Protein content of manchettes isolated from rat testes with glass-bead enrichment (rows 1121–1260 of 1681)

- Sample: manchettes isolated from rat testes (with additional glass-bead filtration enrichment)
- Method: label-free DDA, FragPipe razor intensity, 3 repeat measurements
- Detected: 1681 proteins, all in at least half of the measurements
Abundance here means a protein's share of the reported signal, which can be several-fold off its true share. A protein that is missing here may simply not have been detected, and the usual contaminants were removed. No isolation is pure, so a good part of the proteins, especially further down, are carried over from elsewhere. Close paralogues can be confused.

{"Rank": 1121, "Gene": "Lrrc46", "Accession": "Q6AXZ2", "Description": "Leucine-rich repeat-containing protein 46", "Amount (ppm)": 35, "Found in": "3/3", "Annotated in": "cell projection and cilium"}
{"Rank": 1122, "Gene": "Arf4", "Accession": "P61751", "Description": "ADP-ribosylation factor 4", "Amount (ppm)": 35, "Found in": "3/3", "Annotated in": "Golgi and membrane"}
{"Rank": 1123, "Gene": "Ociad1", "Accession": "Q5XIG4", "Description": "OCIA domain-containing protein 1", "Amount (ppm)": 35, "Found in": "3/3", "Annotated in": "endosome"}
{"Rank": 1124, "Gene": "Spag4", "Accession": "O55034", "Description": "Sperm-associated antigen 4 protein", "Amount (ppm)": 35, "Found in": "3/3", "Annotated in": "membrane and cytoplasm"}
{"Rank": 1125, "Gene": "Rbm22", "Accession": "Q4V7D7", "Description": "Pre-mRNA-splicing factor RBM22", "Amount (ppm)": 35, "Found in": "3/3", "Annotated in": "nucleus and cytoplasm"}
{"Rank": 1126, "Gene": "Wdr1", "Accession": "Q5RKI0", "Description": "WD repeat-containing protein 1", "Amount (ppm)": 35, "Found in": "3/3", "Annotated in": "cytoplasm and cytoskeleton"}
{"Rank": 1127, "Gene": "Sf3b4", "Accession": "Q6AYL5", "Description": "Splicing factor 3B subunit 4", "Amount (ppm)": 35, "Found in": "3/3", "Annotated in": "nucleus"}
{"Rank": 1128, "Gene": "Ift172", "Accession": "Q9JKU3", "Description": "Intraflagellar transport protein 172 homolog", "Amount (ppm)": 35, "Found in": "3/3", "Annotated in": "cell projection and cilium"}
{"Rank": 1129, "Gene": "Aptx", "Accession": "Q8K4H4", "Description": "Aprataxin", "Amount (ppm)": 35, "Found in": "3/3", "Annotated in": "nucleus and nucleoplasm"}
{"Rank": 1130, "Gene": "Alb", "Accession": "P02770", "Description": "Albumin", "Amount (ppm)": 35, "Found in": "3/3", "Annotated in": "secreted"}
{"Rank": 1131, "Gene": "Cpt1a", "Accession": "P32198", "Description": "Carnitine O-palmitoyltransferase 1, liver isoform", "Amount (ppm)": 35, "Found in": "3/3", "Annotated in": "mitochondrion"}
{"Rank": 1132, "Gene": "Snx3", "Accession": "Q5U211", "Description": "Sorting nexin-3", "Amount (ppm)": 35, "Found in": "3/3", "Annotated in": "early endosome and cytoplasmic vesicle"}
{"Rank": 1133, "Gene": "Gdpd1", "Accession": "Q0VGK4", "Description": "Lysophospholipase D GDPD1", "Amount (ppm)": 34, "Found in": "3/3", "Annotated in": "cytoplasm and membrane"}
{"Rank": 1134, "Gene": "Emc10", "Accession": "Q6AYH6", "Description": "ER membrane protein complex subunit 10", "Amount (ppm)": 34, "Found in": "3/3", "Annotated in": "endoplasmic reticulum"}
{"Rank": 1135, "Gene": "Aox4", "Accession": "Q5QE79", "Description": "Aldehyde oxidase 4", "Amount (ppm)": 34, "Found in": "3/3", "Annotated in": "cytoplasm"}
{"Rank": 1136, "Gene": "Fam162a", "Accession": "Q4QQV3", "Description": "Protein FAM162A", "Amount (ppm)": 34, "Found in": "3/3", "Annotated in": "mitochondrion"}
{"Rank": 1137, "Gene": "Tbpl2", "Accession": "A6H909", "Description": "TATA box-binding protein-like 2", "Amount (ppm)": 34, "Found in": "3/3", "Annotated in": "cytoplasm and nucleus"}
{"Rank": 1138, "Gene": "Ythdc1", "Accession": "Q9QY02", "Description": "YTH domain-containing protein 1", "Amount (ppm)": 34, "Found in": "2/3", "Annotated in": "nucleus"}
{"Rank": 1139, "Gene": "Tmod2", "Accession": "P70566", "Description": "Tropomodulin-2", "Amount (ppm)": 34, "Found in": "3/3", "Annotated in": "cytoplasm and cytoskeleton"}
{"Rank": 1140, "Gene": "Idh1", "Accession": "P41562", "Description": "Isocitrate dehydrogenase [NADP] cytoplasmic", "Amount (ppm)": 34, "Found in": "3/3", "Annotated in": "cytoplasm and cytosol"}
{"Rank": 1141, "Gene": "Txndc2", "Accession": "Q5XHX6", "Description": "Thioredoxin domain-containing protein 2", "Amount (ppm)": 34, "Found in": "3/3", "Annotated in": "cytoplasm"}
{"Rank": 1142, "Gene": "Sar1b", "Accession": "Q5HZY2", "Description": "Small COPII coat GTPase SAR1B", "Amount (ppm)": 34, "Found in": "3/3", "Annotated in": "endoplasmic reticulum and Golgi"}
{"Rank": 1143, "Gene": "Plbd1", "Accession": "Q5U2V4", "Description": "Phospholipase B-like 1", "Amount (ppm)": 34, "Found in": "3/3", "Annotated in": "lysosome"}
{"Rank": 1144, "Gene": "Nploc4", "Accession": "Q9ES54", "Description": "Nuclear protein localization protein 4 homolog", "Amount (ppm)": 34, "Found in": "3/3", "Annotated in": "cytoplasm and cytosol"}
{"Rank": 1145, "Gene": "Atp1a4", "Accession": "Q64541", "Description": "Sodium/potassium-transporting ATPase subunit alpha-4", "Amount (ppm)": 34, "Found in": "3/3", "Annotated in": "cell membrane"}
{"Rank": 1146, "Gene": "Lca5", "Accession": "Q5U2Y9", "Description": "Lebercilin", "Amount (ppm)": 34, "Found in": "3/3", "Annotated in": "cytoplasm and cytoskeleton"}
{"Rank": 1147, "Gene": "Dlst", "Accession": "Q01205", "Description": "Dihydrolipoyllysine-residue succinyltransferase component of 2-oxoglutarate dehydrogenase complex, mitochondrial", "Amount (ppm)": 33, "Found in": "3/3", "Annotated in": "mitochondrion and nucleus"}
{"Rank": 1148, "Gene": "Proca1", "Accession": "Q4V7B4", "Description": "Protein PROCA1", "Amount (ppm)": 33, "Found in": "3/3", "Annotated in": ""}
{"Rank": 1149, "Gene": "Skap2", "Accession": "Q920G0", "Description": "Src kinase-associated phosphoprotein 2", "Amount (ppm)": 33, "Found in": "3/3", "Annotated in": "cytoplasm"}
{"Rank": 1150, "Gene": "Prkag1", "Accession": "P80385", "Description": "5'-AMP-activated protein kinase subunit gamma-1", "Amount (ppm)": 33, "Found in": "3/3", "Annotated in": ""}
{"Rank": 1151, "Gene": "Sord", "Accession": "P27867", "Description": "Sorbitol dehydrogenase", "Amount (ppm)": 33, "Found in": "3/3", "Annotated in": "mitochondrion and cell projection"}
{"Rank": 1152, "Gene": "Btbd16", "Accession": "Q6AXU1", "Description": "BTB/POZ domain-containing protein 16", "Amount (ppm)": 33, "Found in": "3/3", "Annotated in": ""}
{"Rank": 1153, "Gene": "Armc10", "Accession": "B1WBW4", "Description": "Armadillo repeat-containing protein 10", "Amount (ppm)": 33, "Found in": "3/3", "Annotated in": "endoplasmic reticulum and mitochondrion"}
{"Rank": 1154, "Gene": "Uggt1", "Accession": "Q9JLA3", "Description": "UDP-glucose:glycoprotein glucosyltransferase 1", "Amount (ppm)": 33, "Found in": "3/3", "Annotated in": "endoplasmic reticulum"}
{"Rank": 1155, "Gene": "Coq5", "Accession": "Q4G064", "Description": "2-methoxy-6-polyprenyl-1,4-benzoquinol methylase, mitochondrial", "Amount (ppm)": 33, "Found in": "3/3", "Annotated in": "mitochondrion"}
{"Rank": 1156, "Gene": "Ptbp3", "Accession": "Q9Z118", "Description": "Polypyrimidine tract-binding protein 3", "Amount (ppm)": 33, "Found in": "3/3", "Annotated in": ""}
{"Rank": 1157, "Gene": "Mvp", "Accession": "Q62667", "Description": "Major vault protein", "Amount (ppm)": 33, "Found in": "3/3", "Annotated in": "cytoplasm and nucleus"}
{"Rank": 1158, "Gene": "Kif22", "Accession": "Q5I0E8", "Description": "Kinesin-like protein KIF22", "Amount (ppm)": 33, "Found in": "2/3", "Annotated in": "nucleus and cytoplasm"}
{"Rank": 1159, "Gene": "Wars1", "Accession": "Q6P7B0", "Description": "Tryptophan--tRNA ligase, cytoplasmic", "Amount (ppm)": 32, "Found in": "3/3", "Annotated in": "cytoplasm"}
{"Rank": 1160, "Gene": "Vma12", "Accession": "Q5BK13", "Description": "Vacuolar ATPase assembly protein VMA12", "Amount (ppm)": 32, "Found in": "3/3", "Annotated in": "cytoplasmic vesicle and copi-coated vesicle membrane"}
{"Rank": 1161, "Gene": "Oplah", "Accession": "P97608", "Description": "5-oxoprolinase", "Amount (ppm)": 32, "Found in": "3/3", "Annotated in": "cytoplasm and cytosol"}
{"Rank": 1162, "Gene": "Bzw1", "Accession": "Q6P7P5", "Description": "eIF5-mimic protein 2", "Amount (ppm)": 32, "Found in": "3/3", "Annotated in": ""}
{"Rank": 1163, "Gene": "Psmb1", "Accession": "P18421", "Description": "Proteasome subunit beta type-1", "Amount (ppm)": 32, "Found in": "3/3", "Annotated in": "cytoplasm and nucleus"}
{"Rank": 1164, "Gene": "S100a10", "Accession": "P05943", "Description": "Protein S100-A10", "Amount (ppm)": 32, "Found in": "3/3", "Annotated in": ""}
{"Rank": 1165, "Gene": "Pole3", "Accession": "Q642A5", "Description": "DNA polymerase epsilon subunit 3", "Amount (ppm)": 32, "Found in": "3/3", "Annotated in": "nucleus"}
{"Rank": 1166, "Gene": "Rab10", "Accession": "P35281", "Description": "Ras-related protein Rab-10", "Amount (ppm)": 32, "Found in": "3/3", "Annotated in": "cytoplasmic vesicle membrane and Golgi"}
{"Rank": 1167, "Gene": "Erp29", "Accession": "P52555", "Description": "Endoplasmic reticulum resident protein 29", "Amount (ppm)": 32, "Found in": "3/3", "Annotated in": "endoplasmic reticulum and melanosome"}
{"Rank": 1168, "Gene": "Arl1", "Accession": "P61212", "Description": "ADP-ribosylation factor-like protein 1", "Amount (ppm)": 32, "Found in": "3/3", "Annotated in": "Golgi and membrane"}
{"Rank": 1169, "Gene": "Tpst1", "Accession": "Q3KR92", "Description": "Protein-tyrosine sulfotransferase 1", "Amount (ppm)": 31, "Found in": "3/3", "Annotated in": "Golgi"}
{"Rank": 1170, "Gene": "Myo1e", "Accession": "Q63356", "Description": "Unconventional myosin-Ie", "Amount (ppm)": 31, "Found in": "3/3", "Annotated in": "cytoplasm and cytoskeleton"}
{"Rank": 1171, "Gene": "Map1lc3a", "Accession": "Q6XVN8", "Description": "Microtubule-associated protein 1 light chain 3 alpha", "Amount (ppm)": 31, "Found in": "3/3", "Annotated in": "endomembrane system and cytoplasmic vesicle"}
{"Rank": 1172, "Gene": "Kpna1", "Accession": "P83953", "Description": "Importin subunit alpha-5", "Amount (ppm)": 31, "Found in": "3/3", "Annotated in": "cytoplasm and nucleus"}
{"Rank": 1173, "Gene": "Cfap20", "Accession": "Q499T7", "Description": "Cilia- and flagella-associated protein 20", "Amount (ppm)": 31, "Found in": "2/3", "Annotated in": "nucleus and cytoplasm"}
{"Rank": 1174, "Gene": "Cwc15", "Accession": "Q5BJP2", "Description": "Spliceosome-associated protein CWC15 homolog", "Amount (ppm)": 31, "Found in": "3/3", "Annotated in": "nucleus"}
{"Rank": 1175, "Gene": "Ndufaf6", "Accession": "D3ZN43", "Description": "NADH dehydrogenase (ubiquinone) complex I, assembly factor 6", "Amount (ppm)": 31, "Found in": "3/3", "Annotated in": "mitochondrion"}
{"Rank": 1176, "Gene": "Afdn", "Accession": "O35889", "Description": "Afadin", "Amount (ppm)": 31, "Found in": "3/3", "Annotated in": "cell junction and adherens junction"}
{"Rank": 1177, "Gene": "Ftsj3", "Accession": "Q5RJT2", "Description": "pre-rRNA 2'-O-ribose RNA methyltransferase FTSJ3", "Amount (ppm)": 31, "Found in": "3/3", "Annotated in": "nucleus and nucleolus"}
{"Rank": 1178, "Gene": "Cops2", "Accession": "P61203", "Description": "COP9 signalosome complex subunit 2", "Amount (ppm)": 30, "Found in": "3/3", "Annotated in": "cytoplasm and nucleus"}
{"Rank": 1179, "Gene": "Cep63", "Accession": "Q4KLY0", "Description": "Centrosomal protein of 63 kDa", "Amount (ppm)": 30, "Found in": "2/3", "Annotated in": "cytoplasm and cytoskeleton"}
{"Rank": 1180, "Gene": "Fis1", "Accession": "P84817", "Description": "Mitochondrial fission 1 protein", "Amount (ppm)": 30, "Found in": "3/3", "Annotated in": "mitochondrion and peroxisome"}
{"Rank": 1181, "Gene": "Napa", "Accession": "P54921", "Description": "Alpha-soluble NSF attachment protein", "Amount (ppm)": 30, "Found in": "3/3", "Annotated in": "cell membrane"}
{"Rank": 1182, "Gene": "Arl6ip6", "Accession": "Q68FV2", "Description": "ADP-ribosylation factor-like protein 6-interacting protein 6", "Amount (ppm)": 30, "Found in": "3/3", "Annotated in": "nucleus"}
{"Rank": 1183, "Gene": "Abcb6", "Accession": "O70595", "Description": "ATP-binding cassette sub-family B member 6", "Amount (ppm)": 30, "Found in": "3/3", "Annotated in": "cell membrane and mitochondrion"}
{"Rank": 1184, "Gene": "Sacm1l", "Accession": "Q9ES21", "Description": "Phosphatidylinositol-3-phosphatase SAC1", "Amount (ppm)": 30, "Found in": "3/3", "Annotated in": "endoplasmic reticulum and Golgi"}
{"Rank": 1185, "Gene": "Usp4", "Accession": "B2GUZ1", "Description": "Ubiquitin carboxyl-terminal hydrolase 4", "Amount (ppm)": 30, "Found in": "3/3", "Annotated in": "cytoplasm and nucleus"}
{"Rank": 1186, "Gene": "Fnta", "Accession": "Q04631", "Description": "Protein farnesyltransferase/geranylgeranyltransferase type-1 subunit alpha", "Amount (ppm)": 30, "Found in": "2/3", "Annotated in": ""}
{"Rank": 1187, "Gene": "Yes1", "Accession": "F1LM93", "Description": "Tyrosine-protein kinase Yes", "Amount (ppm)": 29, "Found in": "3/3", "Annotated in": "cell membrane and cytoplasm"}
{"Rank": 1188, "Gene": "Coro7", "Accession": "O35828", "Description": "Coronin-7", "Amount (ppm)": 29, "Found in": "3/3", "Annotated in": "Golgi and cytoplasmic vesicle"}
{"Rank": 1189, "Gene": "Hsd3b1", "Accession": "P22071", "Description": "3 beta-hydroxysteroid dehydrogenase/Delta 5-->4-isomerase type 1", "Amount (ppm)": 29, "Found in": "3/3", "Annotated in": "endoplasmic reticulum and mitochondrion"}
{"Rank": 1190, "Gene": "Got1", "Accession": "P13221", "Description": "Aspartate aminotransferase, cytoplasmic", "Amount (ppm)": 29, "Found in": "3/3", "Annotated in": "cytoplasm"}
{"Rank": 1191, "Gene": "Abca5", "Accession": "Q8CF82", "Description": "Cholesterol transporter ABCA5", "Amount (ppm)": 29, "Found in": "3/3", "Annotated in": "lysosome and late endosome membrane"}
{"Rank": 1192, "Gene": "Synj2bp", "Accession": "Q9WVJ4", "Description": "Synaptojanin-2-binding protein", "Amount (ppm)": 29, "Found in": "3/3", "Annotated in": "mitochondrion"}
{"Rank": 1193, "Gene": "Bop1", "Accession": "Q562C2", "Description": "Ribosome biogenesis protein BOP1", "Amount (ppm)": 29, "Found in": "3/3", "Annotated in": "nucleus and nucleolus"}
{"Rank": 1194, "Gene": "Emd", "Accession": "Q63190", "Description": "Emerin", "Amount (ppm)": 29, "Found in": "3/3", "Annotated in": "nucleus"}
{"Rank": 1195, "Gene": "Ddx39a", "Accession": "Q5U216", "Description": "ATP-dependent RNA helicase DDX39A", "Amount (ppm)": 29, "Found in": "3/3", "Annotated in": "nucleus and cytoplasm"}
{"Rank": 1196, "Gene": "Smndc1", "Accession": "Q4QQU6", "Description": "Survival of motor neuron-related-splicing factor 30", "Amount (ppm)": 29, "Found in": "3/3", "Annotated in": "nucleus and cajal body"}
{"Rank": 1197, "Gene": "Agps", "Accession": "Q9EQR2", "Description": "Alkyldihydroxyacetonephosphate synthase, peroxisomal", "Amount (ppm)": 29, "Found in": "3/3", "Annotated in": "peroxisome"}
{"Rank": 1198, "Gene": "Cd48", "Accession": "P10252", "Description": "CD48 antigen", "Amount (ppm)": 29, "Found in": "3/3", "Annotated in": "cell membrane and membrane raft"}
{"Rank": 1199, "Gene": "Slc4a7", "Accession": "Q9R1N3", "Description": "Sodium bicarbonate cotransporter 3", "Amount (ppm)": 28, "Found in": "3/3", "Annotated in": "basolateral cell membrane and apical cell membrane"}
{"Rank": 1200, "Gene": "Rhbdd1", "Accession": "Q4V8F3", "Description": "Rhomboid-related protein 4", "Amount (ppm)": 28, "Found in": "3/3", "Annotated in": "endoplasmic reticulum and mitochondrion"}
{"Rank": 1201, "Gene": "Aldh2", "Accession": "P11884", "Description": "Aldehyde dehydrogenase, mitochondrial", "Amount (ppm)": 28, "Found in": "3/3", "Annotated in": "mitochondrion"}
{"Rank": 1202, "Gene": "Septin10", "Accession": "Q5PQK1", "Description": "Septin-10", "Amount (ppm)": 28, "Found in": "3/3", "Annotated in": "cytoplasm and cytoskeleton"}
{"Rank": 1203, "Gene": "Pdp1", "Accession": "O88483", "Description": "[Pyruvate dehydrogenase [acetyl-transferring]]-phosphatase 1, mitochondrial", "Amount (ppm)": 28, "Found in": "3/3", "Annotated in": "mitochondrion"}
{"Rank": 1204, "Gene": "Por", "Accession": "P00388", "Description": "NADPH--cytochrome P450 reductase", "Amount (ppm)": 28, "Found in": "3/3", "Annotated in": "endoplasmic reticulum"}
{"Rank": 1205, "Gene": "Rab8a", "Accession": "P35280", "Description": "Ras-related protein Rab-8A", "Amount (ppm)": 28, "Found in": "3/3", "Annotated in": "cell membrane and Golgi"}
{"Rank": 1206, "Gene": "Scp2", "Accession": "P11915", "Description": "Sterol carrier protein 2", "Amount (ppm)": 28, "Found in": "3/3", "Annotated in": "peroxisome and cytoplasm"}
{"Rank": 1207, "Gene": "Purb", "Accession": "Q68A21", "Description": "Transcriptional regulator protein Pur-beta", "Amount (ppm)": 28, "Found in": "3/3", "Annotated in": "nucleus"}
{"Rank": 1208, "Gene": "Kat7", "Accession": "Q810T5", "Description": "Histone acetyltransferase KAT7", "Amount (ppm)": 28, "Found in": "3/3", "Annotated in": "nucleus and chromosome"}
{"Rank": 1209, "Gene": "Klhl36", "Accession": "Q66HD2", "Description": "Kelch-like protein 36", "Amount (ppm)": 28, "Found in": "3/3", "Annotated in": ""}
{"Rank": 1210, "Gene": "Ehd1", "Accession": "Q641Z6", "Description": "EH domain-containing protein 1", "Amount (ppm)": 28, "Found in": "3/3", "Annotated in": "recycling endosome membrane and early endosome membrane"}
{"Rank": 1211, "Gene": "Cby1", "Accession": "Q8K4I6", "Description": "Protein chibby homolog 1", "Amount (ppm)": 28, "Found in": "3/3", "Annotated in": "nucleus and cytoplasm"}
{"Rank": 1212, "Gene": "Dpy30", "Accession": "Q8K3E7", "Description": "Protein dpy-30 homolog", "Amount (ppm)": 28, "Found in": "3/3", "Annotated in": "nucleus and Golgi"}
{"Rank": 1213, "Gene": "Aatf", "Accession": "Q9QYW0", "Description": "Protein AATF", "Amount (ppm)": 28, "Found in": "3/3", "Annotated in": "nucleus"}
{"Rank": 1214, "Gene": "Atic", "Accession": "O35567", "Description": "Bifunctional purine biosynthesis protein ATIC", "Amount (ppm)": 27, "Found in": "3/3", "Annotated in": "cytoplasm and cytosol"}
{"Rank": 1215, "Gene": "Gps1", "Accession": "P97834", "Description": "COP9 signalosome complex subunit 1", "Amount (ppm)": 27, "Found in": "3/3", "Annotated in": "cytoplasm and nucleus"}
{"Rank": 1216, "Gene": "Prkab1", "Accession": "P80386", "Description": "5'-AMP-activated protein kinase subunit beta-1", "Amount (ppm)": 27, "Found in": "3/3", "Annotated in": ""}
{"Rank": 1217, "Gene": "Myo9b", "Accession": "Q63358", "Description": "Unconventional myosin-IXb", "Amount (ppm)": 27, "Found in": "3/3", "Annotated in": "cytoplasm and cell cortex"}
{"Rank": 1218, "Gene": "Slc25a10", "Accession": "O89035", "Description": "Mitochondrial dicarboxylate carrier", "Amount (ppm)": 27, "Found in": "3/3", "Annotated in": "mitochondrion"}
{"Rank": 1219, "Gene": "Cep95", "Accession": "Q5XI03", "Description": "Centrosomal protein of 95 kDa", "Amount (ppm)": 27, "Found in": "3/3", "Annotated in": "cytoplasm and cytoskeleton"}
{"Rank": 1220, "Gene": "Dusp15", "Accession": "B4F7B7", "Description": "Dual specificity protein phosphatase 15", "Amount (ppm)": 27, "Found in": "3/3", "Annotated in": "cell membrane"}
{"Rank": 1221, "Gene": "Decr1", "Accession": "Q64591", "Description": "2,4-dienoyl-CoA reductase [(3E)-enoyl-CoA-producing], mitochondrial", "Amount (ppm)": 27, "Found in": "3/3", "Annotated in": "mitochondrion"}
{"Rank": 1222, "Gene": "Uqcc2", "Accession": "B5DFN3", "Description": "Ubiquinol-cytochrome-c reductase complex assembly factor 2", "Amount (ppm)": 27, "Found in": "3/3", "Annotated in": "mitochondrion"}
{"Rank": 1223, "Gene": "Eif5", "Accession": "Q07205", "Description": "Eukaryotic translation initiation factor 5", "Amount (ppm)": 26, "Found in": "3/3", "Annotated in": "cytoplasm"}
{"Rank": 1224, "Gene": "Hsbp1", "Accession": "Q8K3X8", "Description": "Heat shock factor-binding protein 1", "Amount (ppm)": 26, "Found in": "3/3", "Annotated in": "nucleus"}
{"Rank": 1225, "Gene": "Fbp1", "Accession": "P19112", "Description": "Fructose-1,6-bisphosphatase 1", "Amount (ppm)": 26, "Found in": "3/3", "Annotated in": ""}
{"Rank": 1226, "Gene": "Atxn10", "Accession": "Q9ER24", "Description": "Ataxin-10", "Amount (ppm)": 26, "Found in": "3/3", "Annotated in": "cytoplasm and perinuclear region"}
{"Rank": 1227, "Gene": "Myzap", "Accession": "Q5EB94", "Description": "Myocardial zonula adherens protein", "Amount (ppm)": 26, "Found in": "3/3", "Annotated in": "cytoplasm and cytoskeleton"}
{"Rank": 1228, "Gene": "Ppm1a", "Accession": "P20650", "Description": "Protein phosphatase 1A", "Amount (ppm)": 26, "Found in": "2/3", "Annotated in": "nucleus and cytoplasm"}
{"Rank": 1229, "Gene": "Preb", "Accession": "Q9WTV0", "Description": "Guanine nucleotide-exchange factor SEC12", "Amount (ppm)": 26, "Found in": "3/3", "Annotated in": "endoplasmic reticulum and nucleus"}
{"Rank": 1230, "Gene": "Nfia", "Accession": "P09414", "Description": "Nuclear factor 1 A-type", "Amount (ppm)": 26, "Found in": "3/3", "Annotated in": "nucleus"}
{"Rank": 1231, "Gene": "Ubr5", "Accession": "Q62671", "Description": "E3 ubiquitin-protein ligase UBR5", "Amount (ppm)": 26, "Found in": "3/3", "Annotated in": "nucleus and cytoplasm"}
{"Rank": 1232, "Gene": "Cep70", "Accession": "Q5PQQ9", "Description": "Centrosomal protein of 70 kDa", "Amount (ppm)": 26, "Found in": "2/3", "Annotated in": "cytoplasm and cytoskeleton"}
{"Rank": 1233, "Gene": "Q4KLZ4", "Accession": "Q4KLZ4", "Description": "Uncharacterized protein C12orf60 homolog", "Amount (ppm)": 25, "Found in": "3/3", "Annotated in": ""}
{"Rank": 1234, "Gene": "Ccdc127", "Accession": "Q6PEB9", "Description": "Coiled-coil domain-containing protein 127", "Amount (ppm)": 25, "Found in": "3/3", "Annotated in": ""}
{"Rank": 1235, "Gene": "Mdm1", "Accession": "Q5PQN4", "Description": "Nuclear protein MDM1", "Amount (ppm)": 25, "Found in": "3/3", "Annotated in": "nucleus and cytoplasm"}
{"Rank": 1236, "Gene": "Psmb5", "Accession": "P28075", "Description": "Proteasome subunit beta type-5", "Amount (ppm)": 25, "Found in": "3/3", "Annotated in": "cytoplasm and nucleus"}
{"Rank": 1237, "Gene": "Trim26", "Accession": "P62603", "Description": "Tripartite motif-containing protein 26", "Amount (ppm)": 25, "Found in": "2/3", "Annotated in": "cytoplasm and nucleus"}
{"Rank": 1238, "Gene": "Get3", "Accession": "G3V9T7", "Description": "ATPase Get3", "Amount (ppm)": 25, "Found in": "3/3", "Annotated in": "cytoplasm and endoplasmic reticulum"}
{"Rank": 1239, "Gene": "Thoc1", "Accession": "P59924", "Description": "THO complex subunit 1", "Amount (ppm)": 25, "Found in": "3/3", "Annotated in": "nucleus and nucleoplasm"}
{"Rank": 1240, "Gene": "Naa25", "Accession": "Q6QI44", "Description": "N-alpha-acetyltransferase 25, NatB auxiliary subunit", "Amount (ppm)": 25, "Found in": "3/3", "Annotated in": "cytoplasm"}
{"Rank": 1241, "Gene": "Ube4a", "Accession": "Q6P7A2", "Description": "Ubiquitin conjugation factor E4 A", "Amount (ppm)": 25, "Found in": "3/3", "Annotated in": "cytoplasm"}
{"Rank": 1242, "Gene": "Pmfbp1", "Accession": "Q9Z221", "Description": "Polyamine-modulated factor 1-binding protein 1", "Amount (ppm)": 25, "Found in": "3/3", "Annotated in": "cell projection and cilium"}
{"Rank": 1243, "Gene": "Tsga10ip", "Accession": "Q66MI6", "Description": "Testis-specific protein 10-interacting protein", "Amount (ppm)": 24, "Found in": "3/3", "Annotated in": ""}
{"Rank": 1244, "Gene": "Bnip1", "Accession": "Q8VHI8", "Description": "Vesicle transport protein SEC20", "Amount (ppm)": 24, "Found in": "2/3", "Annotated in": "endoplasmic reticulum and mitochondrion"}
{"Rank": 1245, "Gene": "Epb41l1", "Accession": "Q9WTP0", "Description": "Band 4.1-like protein 1", "Amount (ppm)": 24, "Found in": "2/3", "Annotated in": "cytoplasm and cytoskeleton"}
{"Rank": 1246, "Gene": "Cul5", "Accession": "Q9JJ31", "Description": "Cullin-5", "Amount (ppm)": 24, "Found in": "3/3", "Annotated in": "nucleus"}
{"Rank": 1247, "Gene": "Ncln", "Accession": "Q5XIA1", "Description": "BOS complex subunit NCLN", "Amount (ppm)": 24, "Found in": "3/3", "Annotated in": "endoplasmic reticulum"}
{"Rank": 1248, "Gene": "Pgap1", "Accession": "Q765A7", "Description": "GPI inositol-deacylase", "Amount (ppm)": 24, "Found in": "3/3", "Annotated in": "endoplasmic reticulum"}
{"Rank": 1249, "Gene": "Faf1", "Accession": "Q924K2", "Description": "FAS-associated factor 1", "Amount (ppm)": 24, "Found in": "3/3", "Annotated in": "nucleus"}
{"Rank": 1250, "Gene": "Idh3B", "Accession": "Q68FX0", "Description": "Isocitrate dehydrogenase [NAD] subunit beta, mitochondrial", "Amount (ppm)": 24, "Found in": "3/3", "Annotated in": "mitochondrion"}
{"Rank": 1251, "Gene": "Ppp2r2d", "Accession": "P56932", "Description": "Serine/threonine-protein phosphatase 2A 55 kDa regulatory subunit B delta isoform", "Amount (ppm)": 24, "Found in": "3/3", "Annotated in": "cytoplasm"}
{"Rank": 1252, "Gene": "Nudt9", "Accession": "Q5XIG0", "Description": "ADP-ribose pyrophosphatase, mitochondrial", "Amount (ppm)": 24, "Found in": "3/3", "Annotated in": "mitochondrion"}
{"Rank": 1253, "Gene": "Atp6v1c1", "Accession": "Q5FVI6", "Description": "V-type proton ATPase subunit C 1", "Amount (ppm)": 23, "Found in": "3/3", "Annotated in": "cytoplasmic vesicle and secretory vesicle"}
{"Rank": 1254, "Gene": "Saraf", "Accession": "Q6AYN2", "Description": "Store-operated calcium entry-associated regulatory factor", "Amount (ppm)": 23, "Found in": "2/3", "Annotated in": "endoplasmic reticulum"}
{"Rank": 1255, "Gene": "Tesmin", "Accession": "Q5XHX9", "Description": "Tesmin", "Amount (ppm)": 23, "Found in": "3/3", "Annotated in": "cytoplasm and nucleus"}
{"Rank": 1256, "Gene": "Thoc6", "Accession": "Q6AY87", "Description": "THO complex subunit 6 homolog", "Amount (ppm)": 23, "Found in": "3/3", "Annotated in": "nucleus"}
{"Rank": 1257, "Gene": "Esrrb", "Accession": "P11475", "Description": "Steroid hormone receptor ERR2", "Amount (ppm)": 23, "Found in": "2/3", "Annotated in": "nucleus and cytoplasm"}
{"Rank": 1258, "Gene": "Raf1", "Accession": "P11345", "Description": "RAF proto-oncogene serine/threonine-protein kinase", "Amount (ppm)": 23, "Found in": "3/3", "Annotated in": "cytoplasm and cell membrane"}
{"Rank": 1259, "Gene": "Stx5", "Accession": "Q08851", "Description": "Syntaxin-5", "Amount (ppm)": 23, "Found in": "2/3", "Annotated in": "endoplasmic reticulum and Golgi"}
{"Rank": 1260, "Gene": "Sh3gl3", "Accession": "O35180", "Description": "Endophilin-A3", "Amount (ppm)": 23, "Found in": "3/3", "Annotated in": "cytoplasm and early endosome membrane"}